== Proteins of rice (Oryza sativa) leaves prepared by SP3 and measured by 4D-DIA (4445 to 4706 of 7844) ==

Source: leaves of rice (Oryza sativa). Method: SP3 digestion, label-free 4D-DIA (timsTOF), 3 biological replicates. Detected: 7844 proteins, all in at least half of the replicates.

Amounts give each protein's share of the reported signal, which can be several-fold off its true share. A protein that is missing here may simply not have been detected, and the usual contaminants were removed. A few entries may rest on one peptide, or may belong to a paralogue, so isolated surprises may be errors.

4445. Os01g0205600 – Carnitine racemase-like [28 ppm]
4446. OsJ_24300 – PCI domain-containing protein [28 ppm]
4447. OsJ_22534 – Uncharacterized protein [28 ppm]
4448. Os06g0229400 – Family II lipase EXL1 [28 ppm]
4449. COPT1 – Copper transporter 1 [28 ppm]
4450. P0264G11.15-1 – Cell division inhibitor-like [28 ppm]
4451. Os03g0853800 – Os03g0853800 protein [28 ppm]
4452. Os04g0613200 – Os04g0613200 protein [27 ppm]
4453. OsJ_31893 – Exportin-1/Importin-beta-like domain-containing protein [27 ppm]
4454. Os01g0674100 – Os01g0674100 protein [27 ppm]
4455. Os09g0491676 – Os09g0491676 protein [27 ppm]
4456. PRMT6.1 – Probable protein arginine N-methyltransferase 6.1 [27 ppm]
4457. EXPA10 – Expansin-A10 [27 ppm]
4458. P0479H10.6-1 – CTR1-like kinase kinase kinase [27 ppm]
4459. Os06g0301300 – Os06g0301300 protein [27 ppm]
4460. SSII-2 – Soluble starch synthase 2-2, chloroplastic/amyloplastic [27 ppm]
4461. Os08g0296900 – Os08g0296900 protein [27 ppm]
4462. NAS1/NAS2 – Nicotianamine synthase 1 [27 ppm]
4463. CBL3 – Calcineurin B-like protein 3 [27 ppm]
4464. OsJ_00365 – Uncharacterized protein [27 ppm]
4465. OsJ_24771 – Serine aminopeptidase S33 domain-containing protein [27 ppm]
4466. Os06g0714500 – Os06g0714500 protein [27 ppm]
4467. Os11g0145400 – Os11g0145400 protein [27 ppm]
4468. Os07g0162700 – Os07g0162700 protein [27 ppm]
4469. Os01g0338600 – Os01g0338600 protein [27 ppm]
4470. Os01g0781000 – Vacuolar protein sorting-associated protein 28 homolog [27 ppm]
4471. CHMP1 – ESCRT-related protein CHMP1 [27 ppm]
4472. OsJ_14007 – DYW domain-containing protein [27 ppm]
4473. OsJ_28182 – Cytochrome P450 [27 ppm]
4474. Os05g0561500 – 3-deoxy-manno-octulosonate cytidylyltransferase [27 ppm]
4475. P0538C01.11 – Uncharacterized protein [27 ppm]
4476. Os03g0241200 – Os03g0241200 protein [27 ppm]
4477. Os04g0112300 – tRNA (adenine(58)-N(1))-methyltransferase non-catalytic subunit TRM6 [27 ppm]
4478. OsJ_22498 – Uncharacterized protein [27 ppm]
4479. Os01g0809900 – L-2-hydroxyglutarate dehydrogenase, mitochondrial [27 ppm]
4480. OSJNBb0079K11.29 – Uncharacterized protein [27 ppm]
4481. Os04g0233400 – Os04g0233400 protein [27 ppm]
4482. OsJ_21831 – Receptor-like protein kinase [27 ppm]
4483. Os02g0676000 – Os02g0676000 protein [27 ppm]
4484. OJ1288_A07.4 – Polygalacturonase [27 ppm]
4485. Os05g0539400 – Beta-galactosidase 8 [27 ppm]
4486. Os10g0579600 – Os10g0579600 protein [27 ppm]
4487. OSJNBb0060J21.19 – Beta-1,3 glucanase [27 ppm]
4488. OJ1087_C03.13 – non-specific serine/threonine protein kinase [27 ppm]
4489. OsJ_08956 – RmlD-like substrate binding domain-containing protein [27 ppm]
4490. OsJ_17027 – Peroxidase [27 ppm]
4491. B7F4W3 – cDNA clone:001-134-C01, full insert sequence [27 ppm]
4492. Os02g0564000 – glutathione transferase [27 ppm]
4493. RFS – Galactinol--sucrose galactosyltransferase [27 ppm]
4494. Os12g0533700 – phenylalanine--tRNA ligase [27 ppm]
4495. Os02g0797300 – Plasma membrane ATPase [27 ppm]
4496. Os02g0725200 – Os02g0725200 protein [27 ppm]
4497. Os01g0610100 – Os01g0610100 protein [27 ppm]
4498. OsJ_08650 – Ribosome control protein 1 domain-containing protein [27 ppm]
4499. Os09g0367700 – Glutathione S-transferase [27 ppm]
4500. OJ1705_C03.112 – Patatin [27 ppm]
4501. Os05g0346500 – mannosyl-glycoprotein endo-beta-N-acetylglucosaminidase [27 ppm]
4502. REP1 – Cysteine endopeptidase Rep1 [27 ppm]
4503. GLDH1 – L-galactono-1,4-lactone dehydrogenase 1, mitochondrial [27 ppm]
4504. Os02g0179300 – Ubiquitin receptor RAD23 [27 ppm]
4505. Os09g0568900 – F1F0-ATPase inhibitor protein [27 ppm]
4506. HO1 – Heme oxygenase 1, chloroplastic [27 ppm]
4507. Os04g0103300 – Os04g0103300 protein [27 ppm]
4508. Os12g0641300 – Os12g0641300 protein [27 ppm]
4509. Os02g0815200 – Os02g0815200 protein [27 ppm]
4510. LOC_Os11g05260 – Os11g0150100 protein [27 ppm]
4511. Os12g0189400 – Os12g0189400 protein [27 ppm]
4512. Os08g0169800 – Haloacid dehalogenase-like hydrolase-like protein [27 ppm]
4513. Os01g0752700 – Os01g0752700 protein [27 ppm]
4514. Os02g0502500 – Os02g0502500 protein [27 ppm]
4515. Os09g0502500 – Os09g0502500 protein [27 ppm]
4516. LOC_Os11g33120 – Respiratory burst oxidase protein D, putative, expressed [27 ppm]
4517. Os04g0618500 – Gamma-soluble NSF attachment protein [27 ppm]
4518. Os01g0649200 – Os01g0649200 protein [27 ppm]
4519. Os06g0560400 – EREBP-4 like protein [27 ppm]
4520. Os03g0115000 – Os03g0115000 protein [27 ppm]
4521. OsJ_33272 – TOD1/MUCI70 glycosyltransferase-like domain-containing protein [27 ppm]
4522. Os05g0179800 – Os05g0179800 protein [27 ppm]
4523. Os02g0535700 – Os02g0535700 protein [27 ppm]
4524. Os03g0626600 – LIM domain containing protein [27 ppm]
4525. STAR1 – Protein STAR1 [27 ppm]
4526. Os04g0648500 – OSJNBa0010D21.6 protein [27 ppm]
4527. APX3 – Probable L-ascorbate peroxidase 3, peroxisomal [27 ppm]
4528. Os01g0764400 – Chorismate mutase [27 ppm]
4529. Y14A – RNA-binding protein Y14A [27 ppm]
4530. CCZ1 – Vacuolar fusion protein CCZ1 homolog [27 ppm]
4531. OsJ_00865 – Transcription factor GTE4 [27 ppm]
4532. Os08g0176100 – Phosphopantothenate--cysteine ligase 2 [27 ppm]
4533. Os05g0241000 – Os05g0241000 protein [27 ppm]
4534. LSI2 – Silicon efflux transporter LSI2 [27 ppm]
4535. Os06g0623300 – Cinnamoyl-CoA reductase [27 ppm]
4536. Os06g0326500 – Mitochondrial glycoprotein-like [27 ppm]
4537. Os03g0698800 – Zinc finger CCCH domain-containing protein 24 [27 ppm]
4538. BGLU13 – Beta-glucosidase 13 [27 ppm]
4539. OsJ_12273 – PH domain-containing protein [27 ppm]
4540. Os02g0529800 – Cytochrome P450 [27 ppm]
4541. LOC_Os12g18110 – Lysosomal Cystine Transporter family protein, expressed [27 ppm]
4542. OsJ_16094 – Uncharacterized protein [27 ppm]
4543. OJ1163_C07.29 – Storekeeper protein [27 ppm]
4544. MPK4 – Mitogen-activated protein kinase 4 [27 ppm]
4545. Os03g0252100 – Os03g0252100 protein [27 ppm]
4546. P0443G08.126 – tyrosine--tRNA ligase [27 ppm]
4547. Os09g0512700 – Os09g0512700 protein [27 ppm]
4548. OsJ_00432 – Uncharacterized protein [27 ppm]
4549. P0455H11.118-1 – Pectin acetylesterase [27 ppm]
4550. Os08g0107100 – Os08g0107100 protein [27 ppm]
4551. Os06g0169900 – Os06g0169900 protein [27 ppm]
4552. OsJ_11179 – Protein kinase domain-containing protein [27 ppm]
4553. Os09g0515100 – Bromodomain protein 103-like [27 ppm]
4554. OsJ_01406 – Peroxidase [27 ppm]
4555. OJ1669_F01.12-2 – 2 coiled coil domains of eukaryotic origin (31.3 kD)-like protein [27 ppm]
4556. LPR1 – Multicopper oxidase LPR1 homolog 1 [26 ppm]
4557. Os04g0388500 – Os04g0388500 protein [26 ppm]
4558. GATB – Glutamyl-tRNA(Gln) amidotransferase subunit B, chloroplastic/mitochondrial [26 ppm]
4559. OsJ_05410 – DNA-directed RNA polymerase subunit [26 ppm]
4560. OsJ_23692 – CMP/dCMP-type deaminase domain-containing protein [26 ppm]
4561. Os05g0515700 – Os05g0515700 protein [26 ppm]
4562. Os08g0313200 – Os08g0313200 protein [26 ppm]
4563. Os04g0412000 – Os04g0412000 protein [26 ppm]
4564. SIT2 – L-type lectin-domain containing receptor kinase SIT2 [26 ppm]
4565. OsJ_00852 – sterol 22-desaturase [26 ppm]
4566. Os02g0649800 – Cytochrome b5 [26 ppm]
4567. EXPA13 – Expansin-A13 [26 ppm]
4568. OSJNBb0016H12.28 – DUF7798 domain-containing protein [26 ppm]
4569. MTP1 – Metal tolerance protein 1 [26 ppm]
4570. Os03g0650700 – Os03g0650700 protein [26 ppm]
4571. Os02g0224200 – Serine/threonine protein phosphatase 2A 55 kDa regulatory subunit B beta isoform [26 ppm]
4572. Os02g0755400 – Os02g0755400 protein [26 ppm]
4573. Os10g0487400 – RING-type E3 ubiquitin transferase [26 ppm]
4574. Os08g0154700 – Sm-like protein LSM2 [26 ppm]
4575. OsJ_16155 – At4g15545-like C-terminal domain-containing protein [26 ppm]
4576. OsJ_09824 – Calcium-transporting ATPase [26 ppm]
4577. Os04g0619400 – OSJNBa0058K23.11 protein [26 ppm]
4578. Os07g0164100 – Os07g0164100 protein [26 ppm]
4579. OSJNBb0094O03.19 – N5'-nucleotidase [26 ppm]
4580. OsJ_29704 – Uncharacterized protein [26 ppm]
4581. ABCG44 – ABC transporter G family member 44 [26 ppm]
4582. PIB – Pib [26 ppm]
4583. Os06g0238300 – CREG2-protein-like [26 ppm]
4584. OSJNBa0028F23.19 – Protein phosphatase [26 ppm]
4585. Os05g0371200 – 26S proteasome non-ATPase regulatory subunit 14 [26 ppm]
4586. PHT4;7 – Probable anion transporter 7 [26 ppm]
4587. Os01g0652800 – Leaf senescence protein-like [26 ppm]
4588. Os09g0489200 – Os09g0489200 protein [26 ppm]
4589. Os07g0573100 – Adenylyl-sulfate kinase [26 ppm]
4590. OsJ_25296 – Peroxidase [26 ppm]
4591. OSJNBa0015O22.21 – Peroxidase [26 ppm]
4592. Os01g0514300 – HEAT repeat-containing protein-like [26 ppm]
4593. Os09g0255266 – beta-fructofuranosidase [26 ppm]
4594. OsJ_01907 – Uncharacterized protein [26 ppm]
4595. MCM7 – DNA replication licensing factor MCM7 [26 ppm]
4596. OsJ_17914 – Pre-mRNA-splicing factor Syf1-like N-terminal HAT-repeats domain-containing protein [26 ppm]
4597. Os06g0639500 – Os06g0639500 protein [26 ppm]
4598. Os01g0772400 – Aromatic-rich family protein-like [26 ppm]
4599. MST1 – Sugar transport protein MST1 [26 ppm]
4600. Os04g0382700 – Vacuolar protein sorting-associated protein 11 homolog [26 ppm]
4601. OsJ_22272 – Xaa-Pro aminopeptidase 2 [26 ppm]
4602. RFC4 – Replication factor C subunit 4 [26 ppm]
4603. Os01g0743400 – tryptophan--tRNA ligase [26 ppm]
4604. OSJNBa0082M15.3 – Os10g0548800 protein [26 ppm]
4605. Os02g0621800 – Long-chain-alcohol oxidase [26 ppm]
4606. LOC_Os12g29400 – ABA-responsive protein, putative, expressed [26 ppm]
4607. OsJ_27645 – Fucosyltransferase [26 ppm]
4608. OsJ_15991 – RBR-type E3 ubiquitin transferase [26 ppm]
4609. Os01g0761300 – Os01g0761300 protein [26 ppm]
4610. Os02g0759700 – Os02g0759700 protein [26 ppm]
4611. psbE – Cytochrome b559 subunit alpha [26 ppm]
4612. OsJ_30095 – HpcH/HpaI aldolase/citrate lyase domain-containing protein [26 ppm]
4613. OsJ_27914 – Serine/threonine-protein phosphatase [26 ppm]
4614. Os04g0320700 – Glycosyltransferase [26 ppm]
4615. YSL6 – Probable metal-nicotianamine transporter YSL6 [26 ppm]
4616. Os06g0677700 – Zinc finger CCCH domain-containing protein 45 [26 ppm]
4617. Os04g0447700 – Os04g0447700 protein [26 ppm]
4618. Os06g0145800 – Os06g0145800 protein [26 ppm]
4619. OSJNBa0041P03.3 – Os10g0495000 protein [26 ppm]
4620. Os11g0275200 – Os11g0275200 protein [26 ppm]
4621. ABCG41 – ABC transporter G family member 41 [26 ppm]
4622. Os11g0245200 – Os11g0245200 protein [26 ppm]
4623. Os02g0180000 – Probable protein phosphatase 2C 11 [26 ppm]
4624. HMA3 – Cadmium/zinc-transporting ATPase HMA3 [26 ppm]
4625. GK1 – Guanylate kinase 1 [26 ppm]
4626. TATC – Sec-independent protein translocase protein TATC, chloroplastic [26 ppm]
4627. Os12g0530100 – Peroxidase [26 ppm]
4628. LOC_Os10g38090 – Cytochrome P450 family protein, expressed [26 ppm]
4629. OsJ_09005 – 1,3-beta-glucan synthase [26 ppm]
4630. Os08g0490600 – Os08g0490600 protein [26 ppm]
4631. Os02g0158400 – Chain C, Structure Of The Plant Transcriptional Regulator Pbf-2 [26 ppm]
4632. OsJ_03166 – Farnesyl pyrophosphate synthase [26 ppm]
4633. Os06g0588900 – Membrane protein-like [26 ppm]
4634. Os04g0107200 – Os04g0107200 protein [26 ppm]
4635. Os02g0240500 – Peroxidase [26 ppm]
4636. Os02g0240300 – Peroxidase [26 ppm]
4637. FH13 – Formin-like protein 13 [26 ppm]
4638. Os06g0644600 – Os06g0644600 protein [26 ppm]
4639. Os11g0222000 – Os11g0222000 protein [26 ppm]
4640. Os07g0109600 – Os07g0109600 protein [26 ppm]
4641. OsJ_10915 – Serine aminopeptidase S33 domain-containing protein [26 ppm]
4642. CIGR2 – Chitin-inducible gibberellin-responsive protein 2 [26 ppm]
4643. Os04g0446500 – peptidylprolyl isomerase [26 ppm]
4644. ACA5 – Calcium-transporting ATPase 5, plasma membrane-type [26 ppm]
4645. Os05g0447000 – Os05g0447000 protein [26 ppm]
4646. Os08g0512500 – Os08g0512500 protein [26 ppm]
4647. Os04g0611200 – OSJNBa0085I10.16 protein [26 ppm]
4648. Os06g0151300 – Trafficking protein particle complex subunit [26 ppm]
4649. OsJ_23000 – Systemin receptor SR160 [26 ppm]
4650. Os07g0674700 – Cytoplasmic ribosomal protein L18 [26 ppm]
4651. Os01g0638000 – Glycosyltransferase [26 ppm]
4652. Os03g0236200 – Glutamate decarboxylase [26 ppm]
4653. OJ1111_B11.8 – Phospholipase [26 ppm]
4654. Os12g0151000 – Purple acid phosphatase [26 ppm]
4655. HOS1 – RING-type E3 ubiquitin ligase [26 ppm]
4656. Os11g0588300 – Os11g0588300 protein [26 ppm]
4657. Os08g0532900 – Coated vesicle membrane protein-like [26 ppm]
4658. Os08g0135100 – Os08g0135100 protein [26 ppm]
4659. Os01g0174000 – Os01g0174000 protein [26 ppm]
4660. Os11g0652900 – Os11g0652900 protein [25 ppm]
4661. OsJ_16694 – Late embryogenesis abundant protein LEA-2 subgroup domain-containing protein [25 ppm]
4662. Os10g0494500 – RING-type E3 ubiquitin transferase [25 ppm]
4663. Os03g0123600 – Os03g0123600 protein [25 ppm]
4664. OSJNBb0056O10.4 – Cytochrome P450, putative [25 ppm]
4665. OsJ_06512 – Glycosyltransferase 61 catalytic domain-containing protein [25 ppm]
4666. OSJNBa0091B22.9 – Os03g0430000 protein [25 ppm]
4667. OsJ_33355 – Carboxypeptidase [25 ppm]
4668. Os08g0112500 – [RNA-polymerase]-subunit kinase [25 ppm]
4669. SSRP1-A – FACT complex subunit SSRP1-A [25 ppm]
4670. Os01g0546800 – Pectate lyase [25 ppm]
4671. Os01g0910900 – Os01g0910900 protein [25 ppm]
4672. Os03g0804700 – Germin-like protein 3-8 [25 ppm]
4673. ABCG43 – ABC transporter G family member 43 [25 ppm]
4674. Os06g0320000 – Thioredoxin-like protein Clot [25 ppm]
4675. Os01g0349400 – Serine/threonine-protein phosphatase [25 ppm]
4676. OsJ_03229 – Methyltransferase type 11 domain-containing protein [25 ppm]
4677. OsJ_12391 – SWI/SNF complex subunit SWI3D [25 ppm]
4678. OSJNBa0063C18.8 – OSJNBa0063C18.8 protein [25 ppm]
4679. SPPL4 – Signal peptide peptidase-like 4 [25 ppm]
4680. Os01g0901500 – 4-coumarate--CoA ligase [25 ppm]
4681. Os03g0784900 – Os03g0784900 protein [25 ppm]
4682. Os03g0199100 – UPF0496 protein 1 [25 ppm]
4683. OsJ_05131 – UTP--glucose-1-phosphate uridylyltransferase [25 ppm]
4684. OsJ_23840 – Tryptophanyl-tRNA synthetase [25 ppm]
4685. Os03g0179900 – Probable lipoxygenase 6 [25 ppm]
4686. CCD8A – Carotenoid cleavage dioxygenase 8 homolog A, chloroplastic [25 ppm]
4687. Os05g0188500 – Os05g0188500 protein [25 ppm]
4688. Os08g0439100 – Os08g0439100 protein [25 ppm]
4689. P0017C12.10-1 – Os02g0107600 protein [25 ppm]
4690. OsJ_05815 – peptidylprolyl isomerase [25 ppm]
4691. Os07g0601000 – Os07g0601000 protein [25 ppm]
4692. OJ1399_H05.29 – SNF2 domain/helicase domain-containing protein-like [25 ppm]
4693. OSJNBa0014K08.8 – non-specific serine/threonine protein kinase [25 ppm]
4694. OJ1742_G01.36-1 – Monosaccharide transporter [25 ppm]
4695. P0022B05.111 – Os07g0119400 protein [25 ppm]
4696. OsJ_19129 – KOW domain-containing protein [25 ppm]
4697. Os01g0746200 – Nuclear pore complex protein Nup85 [25 ppm]
4698. CHS1 – Chalcone synthase 1 [25 ppm]
4699. Os08g0435800 – Lipoate-protein ligase A-like [25 ppm]
4700. Os02g0526500 – Os02g0526500 protein [25 ppm]
4701. hb2 – BEL1-like homeodomain protein HB2 [25 ppm]
4702. Os03g0775500 – Os03g0775500 protein [25 ppm]
4703. OsJ_16741 – C2 domain-containing protein [25 ppm]
4704. OsJ_18532 – Proton-dependent oligopeptide transporter (POT) [25 ppm]
4705. B1012G11.37-1 – Nuclear transport factor 2 (NTF2)-like protein [25 ppm]
4706. OsCLC-1 – Chloride channel protein [25 ppm]